**Pnisr, PNN interacting serine and arginine rich protein in Rattus norvegicus [F1MAQ8]**

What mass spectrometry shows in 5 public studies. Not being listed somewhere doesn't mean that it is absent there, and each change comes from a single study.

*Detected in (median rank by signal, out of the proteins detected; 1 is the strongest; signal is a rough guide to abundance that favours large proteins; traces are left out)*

* R28 cells — #1800 of 4200 (1 study)
* neurointermediate lobe of pituitary — #4600 of 7000 (1 study)
* bone marrow mesenchymal stromal cells — #4900 of 7300 (1 study)
* INS-1E cells — #6000 of 10000 (1 study)

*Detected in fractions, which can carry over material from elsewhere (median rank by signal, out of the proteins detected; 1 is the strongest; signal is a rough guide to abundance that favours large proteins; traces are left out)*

* INS-1E cells, nucleus — #1100 of 9300 (1 study)

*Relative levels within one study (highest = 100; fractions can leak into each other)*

* fractions of INS-1E cells: nucleus 100, whole 4, membranes 1

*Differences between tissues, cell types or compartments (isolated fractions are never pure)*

* nucleus vs total lysate, in Rattus norvegicus INS-1E cells: 24-fold higher (n=3)

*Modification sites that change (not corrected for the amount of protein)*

* S290 phosphorylation (F1MAQ8): myocardial hypertrophy and fibrosis model vs control, in rat cardiac cells in an in vitro model of myocardial hypertrophy and fibrosis: 1.9-fold lower (n=3)